# APZ42_023903, Dynactin subunit 1, Daphnia magna

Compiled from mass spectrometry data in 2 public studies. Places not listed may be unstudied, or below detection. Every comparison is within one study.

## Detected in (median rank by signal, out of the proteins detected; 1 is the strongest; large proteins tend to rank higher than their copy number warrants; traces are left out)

whole organism [no. 1400 of 2300 (1 study)]
gut [no. 2400 of 5000 (1 study)]
whole body [no. 2500 of 4400 (1 study)]